ARHGEF16 (Rho guanine nucleotide exchange factor 16) in Homo sapiens [Q5VV41] (entries 1 to 169 of 338)

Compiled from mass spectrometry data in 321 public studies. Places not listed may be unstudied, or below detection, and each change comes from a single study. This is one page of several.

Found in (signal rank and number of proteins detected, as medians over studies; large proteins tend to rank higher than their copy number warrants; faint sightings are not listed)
* HCT-15 cells  no. 720 of 5400 (1 study)
* LS180 cells  no. 1200 of 11000 (1 study)
* SNU-C5 cells (Homo sapiens with Escherichia coli)  no. 1200 of 9100 (1 study)
* SNU-C5 cells  no. 1200 of 8000 (1 study)
* hair shaft  no. 290 of 440 (1 study)
* SW1463 cells  no. 1300 of 8600 (1 study)
* Huh7 cells (Homo sapiens with Severe acute respiratory syndrome coronavirus 2)  no. 930 of 4200 (1 study)
* KM12L4a cells  no. 1100 of 5600 (1 study)
* colorectal cancer organoids  no. 1300 of 6200 (3 studies, 750 to 1500)
* H441 cells  no. 1500 of 7700 (2 studies, 1300 to 1600)
* trophectoderm-like cells  no. 1700 of 8600 (1 study)
* hESC-derived organoids  no. 1500 of 7200 (1 study)
* LNCaP AI cells  no. 1500 of 6700 (1 study)
* jejunal enterocytes  no. 1500 of 6200 (1 study)
* mammary epithelial and breast cancer cell lines  no. 1300 of 4300 (1 study)
* HT-29 cells  no. 1700 of 7500 (5 studies, 1300 to 3100)
* enteroids  no. 1600 of 6300 (1 study)
* intestinal epithelial cell monolayers  no. 1500 of 5500 (1 study)
* BxPC-3 cells  no. 1200 of 3400 (2 studies)
* low-grade serous ovarian cancer cells  no. 1200 of 3400 (1 study)
* pancreas  no. 1700 of 6200 (1 study)
* DLD-1 cells  no. 1400 of 4200 (8 studies, middle half 1300 to 1700)
* intestinal organoid monolayers (Homo sapiens with microbial community)  no. 1800 of 6300 (1 study)
* HUVEC-CS cells  no. 1800 of 5900 (1 study)
* SCaBER cells  no. 1700 of 5400 (1 study)
* colon goblet cells  no. 2000 of 6800 (1 study)
* OE19 cells  no. 1400 of 3200 (1 study)
* naive pluripotent stem cells  no. 1600 of 4300 (1 study)
* MKN45 cells  no. 1200 of 2400 (1 study)
* jejunal enteroids  no. 2000 of 6700 (1 study)
* mammary xenograft tumor (Homo sapiens with Mus musculus)  no. 2200 of 8100 (1 study)
* NIH:OVCAR-3 cells  no. 1700 of 4900 (1 study)
* A549-ACE2 cells  no. 1900 of 5700 (1 study)
* A549-ACE2 cells (Homo sapiens with Severe acute respiratory syndrome-related coronavirus)  no. 1900 of 5700 (1 study)
* patient-derived tumoroids  no. 2100 of 6600 (1 study)
* tear fluid  no. 1400 of 3200 (2 studies, 1200 to 1700)
* OECM-1 cells  no. 2100 of 6700 (1 study)
* SW48 cells  no. 1500 of 3400 (1 study)
* LM2 cells  no. 2200 of 7400 (1 study)
* LS1034 cells  no. 2300 of 7900 (1 study)
* bronchial epithelial cells  no. 1800 of 4600 (2 studies, 1300 to 2200)
* kidney cortex  no. 2000 of 6200 (1 study)
* KM12 cells  no. 1900 of 5500 (2 studies, 1800 to 2100)
* colorectal adenoma  no. 1900 of 5200 (2 studies, 1500 to 2300)
* VCaP cells  no. 2100 of 6300 (2 studies, 1800 to 2400)
* LM3 cells  no. 1900 of 5300 (1 study)
* A549-ACE2 cells (Homo sapiens with Severe acute respiratory syndrome coronavirus 2)  no. 2000 of 5700 (1 study)
* Capan-2 cells  no. 1600 of 3700 (2 studies, 1500 to 1700)
* MDA-MB-468 cells  no. 2100 of 6200 (4 studies, 1300 to 2400)
* bronchial epithelial cells (Homo sapiens with Severe acute respiratory syndrome coronavirus 2)  no. 2000 of 5400 (1 study)
* cervical squamous cell carcinoma cells  no. 2200 of 6300 (1 study)
* NUGC-4 cells  no. 1300 of 2300 (1 study)
* Ishikawa cells  no. 2300 of 6800 (1 study)
* colorectal tumor  no. 2100 of 6100 (3 studies, 2000 to 3800)
* NCI-H660 cells  no. 2700 of 9500 (1 study)
* pancreatic duct-like organoids  no. 2000 of 5200 (2 studies, 1900 to 2100)
* kidney tubules  no. 1900 of 5000 (1 study)
* KM12C cells  no. 2300 of 6800 (1 study)
* NCI-H1568 cells  no. 2400 of 7200 (1 study)
* bronchial epithelial cells (Homo sapiens with Severe acute respiratory syndrome-related coronavirus)  no. 2100 of 5400 (1 study)
* Caco-2 cells  no. 2100 of 5200 (5 studies, 1700 to 2700)
* GP2d cells  no. 2300 of 6200 (1 study)
* induced hepatocytes  no. 2200 of 5900 (1 study)
* SK-BR-3 cells  no. 2200 of 5600 (3 studies, 950 to 2300)
* kidney tubulointerstitium  no. 2400 of 6800 (1 study)
* HPAC cells  no. 2300 of 6100 (1 study)
* colon organoids  no. 2500 of 7500 (1 study)
* AsPC-1 cells  no. 2100 of 5300 (2 studies, 1900 to 2400)
* KM12SM cells  no. 2400 of 6700 (1 study)
* jejunal mucosa  no. 2400 of 6400 (1 study)
* Caco-2 cells (Homo sapiens with Severe acute respiratory syndrome coronavirus 2)  no. 2200 of 5100 (4 studies, 1700 to 2600)
* transplanted colon organoids  no. 2100 of 4700 (1 study)
* A549 cells (Homo sapiens with Severe acute respiratory syndrome coronavirus 2)  no. 2300 of 5500 (2 studies, 1100 to 3400)
* HCT116 cells  no. 2400 of 6000 (24 studies, middle half 2000 to 2600)
* MFM223 and MDA-MB-231 cells  no. 2600 of 6900 (1 study)
* EGI-1 cells  no. 2300 of 5800 (1 study)
* MCF7 and T47D cells  no. 2700 of 7400 (1 study)
* KYSE-270 cells  no. 2800 of 8300 (1 study)
* cultured breast cell line  no. 2600 of 6900 (1 study)
* BT-20 cells  no. 2900 of 8100 (1 study)
* HPAF-II cells  no. 2000 of 3800 (2 studies, 1800 to 2200)
* metastatic pancreatic ductal adenocarcinoma tumor  no. 2700 of 7000 (1 study)
* LNCaP cells  no. 2600 of 6300 (5 studies, 1900 to 4000)
* ileum  no. 1900 of 3500 (1 study)
* Panc 10.05 cells  no. 2400 of 5500 (1 study)
* gastric cancer cell lines  no. 2800 of 7500 (1 study)
* Calu-3 cells (Homo sapiens with Severe acute respiratory syndrome coronavirus 2)  no. 2800 of 7400 (4 studies, 2200 to 3500)
* MCF-7 cells  no. 2500 of 5600 (22 studies, middle half 1600 to 2700)
* OE33 cells  no. 2400 of 5500 (1 study)
* LS174T cells  no. 2300 of 4700 (2 studies, 1500 to 3000)
* sperm  no. 2400 of 5000 (3 studies, 1200 to 4600)
* SW480 and SW620 cells  no. 2000 of 3700 (1 study)
* colon mucosa  no. 2200 of 4200 (3 studies, 2000 to 2400)
* HPDE cells  no. 1700 of 2500 (1 study)
* 22Rv1 cells  no. 2600 of 6000 (5 studies, 1300 to 3100)
* MCF10A cells  no. 2900 of 7200 (5 studies, 1700 to 4400)
* C3A cells  no. 2000 of 3400 (1 study)
* iPSC-derived cardiomyocytes  no. 3200 of 8600 (2 studies, 2000 to 4400)
* induced pluripotent stem cells  no. 3000 of 7800 (13 studies, middle half 2700 to 3500)
* NCI-H292 cells  no. 2700 of 6000 (1 study)
* colon  no. 2300 of 4400 (4 studies, 1500 to 3400)
* SU.86.86 cells  no. 3100 of 7900 (1 study)
* lung  no. 3500 of 9800 (2 studies, 2800 to 4200)
* esophagus  no. 2700 of 5800 (3 studies, 510 to 3100)
* HCCLM3 cells  no. 2800 of 5800 (1 study)
* bronchoalveolar lavage fluid  no. 2500 of 4600 (1 study)
* BT-474 cells  no. 2800 of 5800 (4 studies, 2000 to 3100)
* RERF-LC-KJ cells  no. 2100 of 3300 (1 study)
* urothelial cells  no. 3200 of 7500 (1 study)
* keratinocytes  no. 2500 of 4600 (2 studies, 2100 to 2900)
* OVCAR-3 cells  no. 3400 of 8700 (2 studies, 3200 to 3700)
* Hs 578T cells  no. 2700 of 5500 (1 study)
* Merkel cell carcinoma xenograft tumor (Homo sapiens with Mus musculus)  no. 3800 of 11000 (1 study)
* head and neck squamous cell carcinoma tumor  no. 3500 of 9200 (1 study)
* embryonic stem cells  no. 3100 of 7200 (5 studies, 2500 to 5800)
* colon cancer cells  no. 2900 of 6100 (1 study)
* HaCaT cells (Homo sapiens with Human alphaherpesvirus 1)  no. 2800 of 5800 (1 study)
* SQ20B cells  no. 2100 of 3200 (1 study)
* urothelial cells (Homo sapiens with BK polyomavirus)  no. 3200 of 7500 (1 study)
* NCI-H2030 cells  no. 3300 of 7900 (1 study)
* A431/CCKBR cells  no. 2200 of 3500 (1 study)
* RCC4 cells  no. 3000 of 6300 (1 study)
* H9 embryonic stem cells  no. 2500 of 4600 (1 study)
* Calu-3 cells  no. 3300 of 7400 (2 studies, 3100 to 3400)
* pancreatic stroma  no. 2800 of 5300 (1 study)
* CaOV3 cells  no. 2700 of 5000 (1 study)
* pancreatic islets  no. 3200 of 6900 (1 study)
* VL-17A cells  no. 3000 of 6100 (1 study)
* RKO cells  no. 3000 of 6100 (4 studies, 2300 to 3900)
* 2-cell embryo  no. 3000 of 6100 (1 study)
* organotypic epidermis  no. 3200 of 6700 (1 study)
* skin organoid epidermis  no. 3300 of 7100 (1 study)
* SW480 cells  no. 3400 of 7400 (6 studies, 3100 to 4500)
* tumor  no. 3100 of 6200 (1 study)
* SW620 cells  no. 3200 of 6700 (4 studies, 2100 to 3500)
* SCC13 cells  no. 2600 of 4400 (1 study)
* JSQ-3 cells  no. 2300 of 3300 (1 study)
* iPS cells  no. 3400 of 7100 (2 studies, 2500 to 4200)
* AGS cells  no. 2900 of 5300 (3 studies, 2300 to 3700)
* stem cell-derived cerebral organoids  no. 3000 of 5600 (1 study)
* prostate cancer cells  no. 3700 of 8400 (2 studies, 3100 to 4300)
* TT cells  no. 3700 of 8100 (1 study)
* kidney  no. 3000 of 5400 (2 studies, 2800 to 3300)
* exocrine pancreas  no. 3400 of 6700 (1 study)
* stem cell-derived islets  no. 2900 of 4700 (1 study)
* HaCaT cells  no. 3700 of 7700 (2 studies, 3100 to 4300)
* Huh7 cells (Homo sapiens with SARS coronavirus)  no. 3400 of 6500 (1 study)
* HepG2 cells  no. 3800 of 7900 (10 studies, middle half 2700 to 4600)
* liver metastasis  no. 3600 of 7000 (1 study)
* exocrine pancreas parenchyma  no. 3300 of 5900 (1 study)
* prostate cancer organoids  no. 3600 of 7100 (1 study)
* breast tumor  no. 3500 of 6700 (1 study)
* iPSC-derived cardiomyocyte differentiation culture  no. 2900 of 4400 (1 study)
* placenta barrier model  no. 3700 of 7000 (1 study)
* HBEC3-KT cells  no. 3000 of 4600 (1 study)
* HEK293 cells  no. 3900 of 7700 (11 studies, middle half 3300 to 4700)
* kidney organoids  no. 2900 of 4200 (1 study)
* A431 cells  no. 4000 of 8000 (2 studies, 3100 to 4800)
* COR-L24 cells  no. 4100 of 8500 (1 study)
* low-grade serous ovarian carcinoma cell lines  no. 3300 of 5500 (1 study)
* Hep3B2.1-7 cells  no. 3600 of 6600 (1 study)
* NT2-D1 cells  no. 3200 of 4800 (1 study)
* T47D cells  no. 3500 of 5700 (4 studies, 2700 to 3800)
* ovarian tumor  no. 3900 of 7300 (3 studies, 3700 to 6200)
* Huh7 cells  no. 3900 of 7200 (5 studies, 2200 to 4500)
* pancreatic neuroendocrine neoplasm  no. 3900 of 7000 (1 study)
* cancer cell lines  no. 3800 of 6600 (1 study)
* cultured cancer cells  no. 4300 of 8300 (1 study)
* lentoid bodies  no. 4400 of 8700 (1 study)